**PC P-16:1_20:4**

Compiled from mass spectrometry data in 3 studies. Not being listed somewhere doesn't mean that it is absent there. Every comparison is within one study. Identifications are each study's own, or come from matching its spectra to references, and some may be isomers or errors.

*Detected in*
1771 cells (Canis lupus familiaris) | 1 study
17CM98 cells (Canis lupus familiaris) | 1 study
Abram cells (Canis lupus familiaris) | 1 study
Angus cells (Canis lupus familiaris) | 1 study
C2 cells (Canis lupus familiaris) | 1 study
CML10C2 cells (Canis lupus familiaris) | 1 study
CML6M cells (Canis lupus familiaris) | 1 study
CMT12 cells (Canis lupus familiaris) | 1 study
CTAC cells (Canis lupus familiaris) | 1 study
Cindy-HSA cells (Canis lupus familiaris) | 1 study
D17 cells (Canis lupus familiaris) | 1 study
DH82 cells (Canis lupus familiaris) | 1 study
Den-HSA cells (Canis lupus familiaris) | 1 study
Gracie cells (Canis lupus familiaris) | 1 study
Jones cells (Canis lupus familiaris) | 1 study
Kinsey cells (Canis lupus familiaris) | 1 study
McKinley cells (Canis lupus familiaris) | 1 study
Moresco cells (Canis lupus familiaris) | 1 study
Nike cells (Canis lupus familiaris) | 1 study
OS24 cells (Canis lupus familiaris) | 1 study
OSA8 cells (Canis lupus familiaris) | 1 study
PARKS cells (Canis lupus familiaris) | 1 study
SB cells (Canis lupus familiaris) | 1 study
STSA-1 cells (Canis lupus familiaris) | 1 study
Tyler2 cells (Canis lupus familiaris) | 1 study
Yamane cells (Canis lupus familiaris) | 1 study
subcutaneous adipose tissue (Homo sapiens) | 1 study
visceral adipose tissue (Homo sapiens) | 1 study
U2OS cells (Homo sapiens) | 1 study

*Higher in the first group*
obese vs lean, subcutaneous depot, in subcutaneous white adipose tissue pools from humans: 2.6× (n=3)

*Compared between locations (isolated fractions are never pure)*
visceral vs subcutaneous adipose tissue, obese, in Homo sapiens: 3.3× lower (n=6)